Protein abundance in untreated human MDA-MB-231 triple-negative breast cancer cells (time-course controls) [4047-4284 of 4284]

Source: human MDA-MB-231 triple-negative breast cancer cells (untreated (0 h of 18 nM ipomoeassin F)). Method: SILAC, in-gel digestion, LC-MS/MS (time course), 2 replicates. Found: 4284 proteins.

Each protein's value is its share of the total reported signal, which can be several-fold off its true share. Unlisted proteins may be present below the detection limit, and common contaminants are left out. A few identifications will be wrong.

gene_name,name,abundance (ppm),detected_in
COIL,Coilin,0.54,1/2
VPS13A,Intermembrane lipid transfer protein VPS13A,0.54,2/2
RECQL,ATP-dependent DNA helicase Q1,0.53,2/2
CLASP1,CLIP-associating protein 1,0.53,1/2
MTOR,Serine/threonine-protein kinase mTOR,0.52,2/2
EXOC3,Exocyst complex component 3,0.52,1/2
CNTNAP1,Contactin-associated protein 1,0.52,2/2
SYNJ1,Synaptojanin-1,0.51,2/2
PMM1,Phosphomannomutase 1,0.51,1/2
RTF1,RNA polymerase-associated protein RTF1 homolog,0.51,1/2
PM20D2,Xaa-Arg dipeptidase,0.5,2/2
HELZ2,3'-5' exoribonuclease HELZ2,0.5,2/2
LNPK,Endoplasmic reticulum junction formation protein lunapark,0.5,2/2
TIMP1,Metalloproteinase inhibitor 1,0.5,2/2
SLC35F2,Solute carrier family 35 member F2,0.49,2/2
GNB1L,Guanine nucleotide-binding protein subunit beta-like protein 1,0.49,1/2
CBL,E3 ubiquitin-protein ligase CBL,0.49,2/2
TSPYL5,Testis-specific Y-encoded-like protein 5,0.48,2/2
TIMM10B,Mitochondrial import inner membrane translocase subunit Tim10 B,0.48,1/2
TBCEL,Tubulin-specific chaperone cofactor E-like protein,0.47,1/2
NOL9,Polynucleotide 5'-hydroxyl-kinase NOL9,0.47,2/2
SDC4,Syndecan-4,0.47,2/2
SUN2,SUN domain-containing protein 2,0.47,2/2
TRAPPC8,Trafficking protein particle complex subunit 8,0.47,1/2
ARSB,Arylsulfatase B,0.46,1/2
ZNF346,Zinc finger protein 346,0.45,1/2
ARID1A,AT-rich interactive domain-containing protein 1A,0.45,2/2
AKAP10,"A-kinase anchor protein 10, mitochondrial",0.45,1/2
FERMT1,Fermitin family homolog 1,0.45,1/2
NUBP2,Cytosolic Fe-S cluster assembly factor NUBP2,0.45,2/2
CD320,CD320 antigen,0.44,1/2
POLR1B,DNA-directed RNA polymerase I subunit RPA2,0.44,2/2
PKD2,Polycystin-2,0.43,2/2
MAPKAPK2,MAP kinase-activated protein kinase 2,0.43,1/2
MANBAL,Protein MANBAL,0.43,1/2
KIAA1191,Putative monooxygenase p33MONOX,0.43,2/2
MED15,Mediator of RNA polymerase II transcription subunit 15,0.43,1/2
COQ8A,"Atypical kinase COQ8A, mitochondrial",0.42,1/2
NFKBIE,NF-kappa-B inhibitor epsilon,0.42,1/2
RAP2A,Ras-related protein Rap-2a,0.42,2/2
POLD1,DNA polymerase delta catalytic subunit,0.42,1/2
CARMIL1,F-actin-uncapping protein LRRC16A,0.42,1/2
YBEY,Endoribonuclease YbeY,0.42,1/2
GPATCH4,G patch domain-containing protein 4,0.41,2/2
USP16,Ubiquitin carboxyl-terminal hydrolase 16,0.41,1/2
RAB38,Ras-related protein Rab-38,0.41,2/2
NADSYN1,Glutamine-dependent NAD(+) synthetase,0.41,1/2
CEBPB,CCAAT/enhancer-binding protein beta,0.41,1/2
HMGN3,High mobility group nucleosome-binding domain-containing protein 3,0.41,2/2
CYP1B1,Cytochrome P450 1B1,0.41,2/2
VPS18,Vacuolar protein sorting-associated protein 18 homolog,0.41,1/2
RND3,Rho-related GTP-binding protein RhoE,0.4,2/2
VPS36,Vacuolar protein-sorting-associated protein 36,0.4,2/2
DNAJC10,DnaJ homolog subfamily C member 10,0.4,2/2
MED29,Mediator of RNA polymerase II transcription subunit 29,0.4,1/2
TMEM131,Transmembrane protein 131,0.4,2/2
BCKDHB,"2-oxoisovalerate dehydrogenase subunit beta, mitochondrial",0.39,1/2
DOCK9,Dedicator of cytokinesis protein 9,0.39,2/2
QPCTL,Glutaminyl-peptide cyclotransferase-like protein,0.39,2/2
SIL1,Nucleotide exchange factor SIL1,0.39,1/2
LAMB3,Laminin subunit beta-3,0.38,1/2
NAA35,"N-alpha-acetyltransferase 35, NatC auxiliary subunit",0.38,1/2
CXCR4,C-X-C chemokine receptor type 4,0.38,2/2
ZDHHC20,Palmitoyltransferase ZDHHC20,0.38,2/2
UCKL1,Uridine-cytidine kinase-like 1,0.38,2/2
EML3,Echinoderm microtubule-associated protein-like 3,0.38,2/2
CAMSAP2,Calmodulin-regulated spectrin-associated protein 2,0.37,1/2
DDX10,Probable ATP-dependent RNA helicase DDX10,0.37,2/2
TAPT1,Transmembrane anterior posterior transformation protein 1 homolog,0.37,1/2
GLUL,Glutamine synthetase,0.37,2/2
RSF1,Remodeling and spacing factor 1,0.37,2/2
FASTKD2,"FAST kinase domain-containing protein 2, mitochondrial",0.36,2/2
MED6,Mediator of RNA polymerase II transcription subunit 6,0.36,2/2
B3GAT3,Galactosylgalactosylxylosylprotein 3-beta-glucuronosyltransferase 3,0.36,2/2
DNAAF5,Dynein axonemal assembly factor 5,0.36,1/2
COG2,Conserved oligomeric Golgi complex subunit 2,0.35,1/2
PDSS1,All trans-polyprenyl-diphosphate synthase PDSS1,0.35,2/2
NFKBIB,NF-kappa-B inhibitor beta,0.35,2/2
SLC33A1,Acetyl-coenzyme A transporter 1,0.35,1/2
LEMD3,Inner nuclear membrane protein Man1,0.34,1/2
MARK3,MAP/microtubule affinity-regulating kinase 3,0.33,1/2
EIF4E2,Eukaryotic translation initiation factor 4E type 2,0.33,2/2
EHMT1,Histone-lysine N-methyltransferase EHMT1,0.33,2/2
SPECC1L,Cytospin-A,0.33,2/2
OXSM,"3-oxoacyl-[acyl-carrier-protein] synthase, mitochondrial",0.33,2/2
MCM3AP,Germinal-center associated nuclear protein,0.33,1/2
SPECC1,Cytospin-B,0.33,2/2
CPSF4,Cleavage and polyadenylation specificity factor subunit 4,0.32,1/2
CCDC85C,Coiled-coil domain-containing protein 85C,0.32,1/2
DSN1,Kinetochore-associated protein DSN1 homolog,0.32,1/2
C19orf25,UPF0449 protein C19orf25,0.31,1/2
TSC22D1,TSC22 domain family protein 1,0.31,1/2
PHF14,PHD finger protein 14,0.31,2/2
TENM3,Teneurin-3,0.31,2/2
ISG20,Interferon-stimulated gene 20 kDa protein,0.3,2/2
JAG1,Protein jagged-1,0.3,2/2
XIAP,E3 ubiquitin-protein ligase XIAP,0.29,1/2
TMUB1,Transmembrane and ubiquitin-like domain-containing protein 1,0.29,2/2
LDAF1,Lipid droplet assembly factor 1,0.28,1/2
ABHD12,Lysophosphatidylserine lipase ABHD12,0.28,1/2
TRADD,Tumor necrosis factor receptor type 1-associated DEATH domain protein,0.28,1/2
TRIM27,Zinc finger protein RFP,0.28,2/2
HDAC6,Protein deacetylase HDAC6,0.28,2/2
GLMP,Glycosylated lysosomal membrane protein,0.27,1/2
APOBEC3B/APOBEC3A,DNA dC->dU-editing enzyme APOBEC-3B,0.27,1/2
TKFC,Triokinase/FMN cyclase,0.27,2/2
QSOX1,Sulfhydryl oxidase 1,0.27,2/2
HPS3,BLOC-2 complex member HPS3,0.27,1/2
ATG16L1,Autophagy-related protein 16-1,0.27,1/2
CRYL1,Lambda-crystallin homolog,0.27,2/2
MAN1B1,"Endoplasmic reticulum mannosyl-oligosaccharide 1,2-alpha-mannosidase",0.27,1/2
RNF14,E3 ubiquitin-protein ligase RNF14,0.27,2/2
DMAC2,Distal membrane-arm assembly complex protein 2,0.26,1/2
TBK1,Serine/threonine-protein kinase TBK1,0.26,1/2
GALNT6,Polypeptide N-acetylgalactosaminyltransferase 6,0.25,1/2
NDUFAF7,"Protein arginine methyltransferase NDUFAF7, mitochondrial",0.25,2/2
ATF7IP,Activating transcription factor 7-interacting protein 1,0.25,1/2
ADD3,Gamma-adducin,0.24,1/2
DDX60L,Probable ATP-dependent RNA helicase DDX60-like,0.24,1/2
REPIN1,DNA-binding protein REPIN1,0.24,1/2
ERMP1,Endoplasmic reticulum metallopeptidase 1,0.24,2/2
PRAG1,Inactive tyrosine-protein kinase PRAG1,0.24,1/2
CNOT7,CCR4-NOT transcription complex subunit 7,0.24,1/2
SPRYD7,SPRY domain-containing protein 7,0.24,2/2
NCKIPSD,NCK-interacting protein with SH3 domain,0.24,1/2
ARFGEF1,Brefeldin A-inhibited guanine nucleotide-exchange protein 1,0.23,1/2
CLCC1,Chloride channel CLIC-like protein 1,0.23,2/2
NSMCE1,Non-structural maintenance of chromosomes element 1 homolog,0.23,1/2
YOD1,Ubiquitin thioesterase OTU1,0.23,1/2
OSBPL9,Oxysterol-binding protein-related protein 9,0.23,1/2
MLX,Max-like protein X,0.23,2/2
TUT7,Terminal uridylyltransferase 7,0.23,1/2
ARL6,ADP-ribosylation factor-like protein 6,0.23,2/2
LIMCH1,LIM and calponin homology domains-containing protein 1,0.22,1/2
PAPOLA/PAPOLG,Poly(A) polymerase alpha,0.22,2/2
APOL2,Apolipoprotein L2,0.22,1/2
ABCD1,ATP-binding cassette sub-family D member 1,0.22,1/2
RTN4IP1,"NAD(P)H oxidoreductase RTN4IP1, mitochondrial",0.21,2/2
CHTF8,Chromosome transmission fidelity protein 8 homolog,0.21,1/2
LAMA5,Laminin subunit alpha-5,0.21,2/2
TNFAIP8,Tumor necrosis factor alpha-induced protein 8,0.21,1/2
SPDL1,Protein Spindly,0.21,1/2
PIP4P2,"Type 2 phosphatidylinositol 4,5-bisphosphate 4-phosphatase",0.2,1/2
SIN3A,Paired amphipathic helix protein Sin3a,0.2,1/2
ECM1,Extracellular matrix protein 1,0.2,2/2
ELP6,Elongator complex protein 6,0.2,1/2
HEATR5B,HEAT repeat-containing protein 5B,0.2,2/2
AFAP1L2,Actin filament-associated protein 1-like 2,0.2,2/2
ASF1A,Histone chaperone ASF1A,0.2,1/2
TNIP1,TNFAIP3-interacting protein 1,0.19,1/2
ITGB1BP1,Integrin beta-1-binding protein 1,0.19,2/2
PHLDB1,Pleckstrin homology-like domain family B member 1,0.19,1/2
UTP6,U3 small nucleolar RNA-associated protein 6 homolog,0.19,1/2
SELENOF,Selenoprotein F,0.18,1/2
ARFRP1,ADP-ribosylation factor-related protein 1,0.18,1/2
UBAC2,Ubiquitin-associated domain-containing protein 2,0.18,1/2
NME6,Nucleoside diphosphate kinase 6,0.17,2/2
PLSCR1,Phospholipid scramblase 1,0.17,1/2
SOCS2,Suppressor of cytokine signaling 2,0.17,2/2
BPIFB1,BPI fold-containing family B member 1,0.17,1/2
BLTP2,Bridge-like lipid transfer protein family member 2,0.16,1/2
ECD,Protein ecdysoneless homolog,0.16,1/2
RILPL1,RILP-like protein 1,0.15,1/2
HOOK3,Protein Hook homolog 3,0.15,1/2
ZNHIT3,Zinc finger HIT domain-containing protein 3,0.15,1/2
HELLS,Lymphoid-specific helicase,0.15,1/2
ABHD5,1-acylglycerol-3-phosphate O-acyltransferase ABHD5,0.15,1/2
CENPV,Centromere protein V,0.15,1/2
CLSPN,Claspin,0.15,1/2
MIA2,Melanoma inhibitory activity protein 2,0.15,1/2
SRR,Serine racemase,0.14,2/2
DUSP11,RNA/RNP complex-1-interacting phosphatase,0.14,1/2
FNBP4,Formin-binding protein 4,0.14,2/2
MAFG,Transcription factor MafG,0.13,1/2
CENPM,Centromere protein M,0.13,1/2
L1CAM,Neural cell adhesion molecule L1,0.13,1/2
RUNX1,Runt-related transcription factor 1,0.13,1/2
DKK1/DKK2,Dickkopf-related protein 1,0.13,1/2
CENPS,Centromere protein S,0.13,2/2
AAK1,AP2-associated protein kinase 1,0.13,1/2
KIF22,Kinesin-like protein KIF22,0.13,1/2
MAP4K5,Mitogen-activated protein kinase kinase kinase kinase 5,0.13,1/2
ELL,RNA polymerase II elongation factor ELL,0.12,2/2
FECH,"Ferrochelatase, mitochondrial",0.12,1/2
CSPG4,Chondroitin sulfate proteoglycan 4,0.12,1/2
KXD1,KxDL motif-containing protein 1,0.12,1/2
TAF8,Transcription initiation factor TFIID subunit 8,0.12,1/2
UBR5,E3 ubiquitin-protein ligase UBR5,0.12,1/2
TOR4A,Torsin-4A,0.11,1/2
SKA3,Spindle and kinetochore-associated protein 3,0.11,1/2
CCND3,G1/S-specific cyclin-D3,0.11,1/2
AKAP9,A-kinase anchor protein 9,0.11,1/2
POM121/POM121C/POMZP3,Nuclear envelope pore membrane protein POM 121,0.11,1/2
SNX17,Sorting nexin-17,0.11,1/2
EIF2AK4,eIF-2-alpha kinase GCN2,0.11,1/2
IL6ST,Interleukin-6 receptor subunit beta,0.1,2/2
RPTOR,Regulatory-associated protein of mTOR,0.1,1/2
NCCRP1,F-box only protein 50,0.1,2/2
TRIO,Triple functional domain protein,0.1,1/2
TMEM222,Transmembrane protein 222,0.1,1/2
FNDC3B,Fibronectin type III domain-containing protein 3B,0.096,1/2
FAM76A,Protein FAM76A,0.094,1/2
PHRF1,PHD and RING finger domain-containing protein 1,0.093,1/2
FKBP15,FK506-binding protein 15,0.09,2/2
SLC41A3/SLC41A1/SLC41A2,Solute carrier family 41 member 3,0.087,1/2
DHDDS,Dehydrodolichyl diphosphate synthase complex subunit DHDDS,0.087,1/2
CTU1,Cytoplasmic tRNA 2-thiolation protein 1,0.087,1/2
BAZ1A,Bromodomain adjacent to zinc finger domain protein 1A,0.082,1/2
WDR48,WD repeat-containing protein 48,0.08,1/2
GPATCH8,G patch domain-containing protein 8,0.079,1/2
RBM4B,RNA-binding protein 4B,0.077,1/2
DUS3L,tRNA-dihydrouridine(47) synthase [NAD(P)(+)]-like,0.074,1/2
GOLGA5,Golgin subfamily A member 5,0.073,1/2
SLC9A7,Sodium/hydrogen exchanger 7,0.073,1/2
DNAAF2,Protein kintoun,0.072,1/2
USF2/USF1,Upstream stimulatory factor 2,0.065,1/2
ANAPC1,Anaphase-promoting complex subunit 1,0.064,1/2
MFSD6,Major facilitator superfamily domain-containing protein 6,0.063,1/2
RGS19,Regulator of G-protein signaling 19,0.062,1/2
PHF3,PHD finger protein 3,0.061,1/2
CNOT2,CCR4-NOT transcription complex subunit 2,0.059,1/2
MAPK9/MAPK8/MAPK10,Mitogen-activated protein kinase 9,0.058,1/2
TOP3A,DNA topoisomerase 3-alpha,0.057,1/2
LTN1,E3 ubiquitin-protein ligase listerin,0.054,1/2
DCAF1,DDB1- and CUL4-associated factor 1,0.052,1/2
MTX3,Metaxin-3,0.052,1/2
CDKN2D,Cyclin-dependent kinase 4 inhibitor D,0.049,1/2
NOTCH2,Neurogenic locus notch homolog protein 2,0.049,1/2
IRS2,Insulin receptor substrate 2,0.048,1/2
EED,Polycomb protein EED,0.047,1/2
RHOT2,Mitochondrial Rho GTPase 2,0.047,1/2
JCHAIN,Immunoglobulin J chain,0.045,1/2
DICER1,Endoribonuclease Dicer,0.033,1/2
KNOP1,Lysine-rich nucleolar protein 1,0.032,1/2
NCOR1,Nuclear receptor corepressor 1,0.031,1/2
NAA38,"N-alpha-acetyltransferase 38, NatC auxiliary subunit",0.03,1/2
CHD1,Chromodomain-helicase-DNA-binding protein 1,0.021,1/2
TLK2,Serine/threonine-protein kinase tousled-like 2,0.018,1/2